PI 18:0_20:3

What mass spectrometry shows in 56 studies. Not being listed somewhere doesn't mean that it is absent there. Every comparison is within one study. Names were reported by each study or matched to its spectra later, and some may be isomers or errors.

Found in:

- blood plasma (Homo sapiens); 6 studies
- liver (Mus musculus); 5 studies
- blood plasma (Mus musculus); 3 studies
- blood serum (Homo sapiens); 2 studies
- MDA-MB-231 cells (Homo sapiens); 2 studies
- left ventricle (Homo sapiens); 2 studies
- heart (Mus musculus); 2 studies
- ear skin (Mus musculus); 2 studies
- skeletal muscle (Mus musculus); 2 studies
- white adipose tissue (Mus musculus); 2 studies
- right ventricle (Ovis aries); 2 studies
- skeletal muscle (Danio rerio); 1 study
- whole body (Haemonchus contortus); 1 study
- HEK293 cells (Homo sapiens); 1 study
- dried blood spots (Homo sapiens); 1 study
- K562 cells (Homo sapiens); 1 study
- tongue (Homo sapiens); 1 study
- breast milk (Homo sapiens); 1 study
- subcutaneous adipose tissue (Homo sapiens); 1 study
- visceral adipose tissue (Homo sapiens); 1 study
- A375 cells (Homo sapiens); 1 study
- A549 cells (Homo sapiens); 1 study
- A549 cells (Homo sapiens with Rickettsia parkeri); 1 study
- HCT116 spheroids (Homo sapiens); 1 study
- HT-29 spheroids (Homo sapiens); 1 study
- aortic valve (Homo sapiens); 1 study
- U2OS cells (Homo sapiens); 1 study
- subcutaneous adipocytes (Homo sapiens); 1 study
- MIA PaCa-2 cells (Homo sapiens); 1 study
- blood (Homo sapiens); 1 study
- Hep3B cells (Homo sapiens); 1 study
- RCC4 cells (Homo sapiens); 1 study
- HT-1080 cells (Homo sapiens); 1 study
- glioblastoma stem cells (Homo sapiens); 1 study
- liver (Macaca fascicularis); 1 study
- blood serum (Macaca fascicularis); 1 study
- hepatic portal vein serum (Macaca fascicularis); 1 study
- C2C12 cells (Mus musculus); 1 study
- adrenal gland (Mus musculus); 1 study
- brown adipose tissue (Mus musculus); 1 study
- eye (Mus musculus); 1 study
- kidney (Mus musculus); 1 study
- small intestine (Mus musculus); 1 study
- testis (Mus musculus); 1 study
- NIH-3T3 cells (Mus musculus); 1 study
- skin (Mus musculus); 1 study
- retina (Mus musculus); 1 study
- KPC cells (Mus musculus); 1 study
- blood serum (Mus musculus); 1 study
- heart ventricle (Mus musculus); 1 study
- liver tumor (Mus musculus); 1 study
- CD8+ T cells (Mus musculus); 1 study
- bone marrow-derived macrophages (Mus musculus); 1 study
- spleen (Myotis lucifugus); 1 study
- spleen (Myotis lucifugus with Pseudogymnoascus destructans); 1 study
- leaf (Ocimum basilicum); 1 study
- blood serum (Rattus norvegicus); 1 study
- blood plasma (Rattus norvegicus); 1 study
- gastrocnemius muscle (Rattus norvegicus); 1 study
- kidney (Rattus norvegicus); 1 study
- liver (Rattus norvegicus); 1 study
- brown adipose tissue (Rattus norvegicus); 1 study

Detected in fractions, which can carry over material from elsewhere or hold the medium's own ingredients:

- skeletal muscle, mitochondria (Homo sapiens); 1 study
- heart, mitochondria (Mus musculus); 1 study
- skeletal muscle, mitochondria (Mus musculus); 1 study
- kidney cortex, mitochondria (Rattus norvegicus); 1 study

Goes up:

- ranolazine vs no ranolazine, in vemurafenib-resistant cells [human A375 melanoma cells]: 2.3× (n=4)
- Fads2 knockout vs wild type [adrenal gland of 8-10 week old male C57BL/6J mice]: 19× (n=3)
- lauric acid-rich diet vs normal chow, both with vehicle [plasma of female mice with experimental autoimmune encephalomyelitis]: 15× (n=9)
- LPS plus IFNγ vs untreated [bone marrow-derived macrophages from mice]: 3.5× (n=4)
- Fads2 knockout vs wild type [eye of 8-10 week old male C57BL/6J mice]: 1.5× (n=3)
- cerulenin (IC50, 48 h) vs control [human HCT 116 colorectal cancer spheroids]: 1.7× (n=5)
- valinomycin (6 h) vs DMSO vehicle [mouse NIH-3T3 fibroblasts]: 2.1× (n=3)
- mitomycin C (24 h) vs DMSO vehicle [mouse NIH-3T3 fibroblasts]: 1.6× (n=3)
- valinomycin (24 h) vs DMSO vehicle [mouse NIH-3T3 fibroblasts]: 2.5× (n=3)
- thapsigargin (24 h) vs DMSO vehicle [mouse NIH-3T3 fibroblasts]: 1.8× (n=3); this study has 3 more such comparisons
- Fads2 knockout vs wild type [testis of 8-10 week old male C57BL/6J mice]: 8.8× (n=3)
- Fads2 knockout vs wild type [white adipose tissue of 8-10 week old male C57BL/6J mice]: 3.2× (n=3)

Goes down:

- vemurafenib-resistant vs parental [human A375 melanoma cells]: 1.7× (n=4)
- streptozotocin-induced diabetes (16 weeks) vs non-diabetic vehicle [blood plasma of adult male FVB/NJ mice]: 1.7× (n=6)
- Fads2 knockout vs wild type [kidney of 8-10 week old male C57BL/6J mice]: 6× (n=3)
- Zeb1 stable knockdown vs shCtrl control [human MDA-MB-231 breast cancer cells]: 4.6× (n=9)
- Fads2 knockout vs wild type [skeletal muscle of 8-10 week old male C57BL/6J mice]: 2.1× (n=3)